== Ceacam16 (Cell adhesion molecule CEACAM16) in Mus musculus ==

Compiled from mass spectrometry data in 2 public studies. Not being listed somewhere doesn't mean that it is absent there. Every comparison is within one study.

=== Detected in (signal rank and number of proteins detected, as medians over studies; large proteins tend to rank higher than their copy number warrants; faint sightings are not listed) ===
  cochlea	#95 of 1300 (1 study)
  cerebrospinal fluid	#1000 of 1900 (1 study)

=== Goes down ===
  cochleae of male BALB/c mice vs cochleae of adult male BALB/c mice | neonatal vs normal-hearing adult | quantified only in Normal adult (n=3)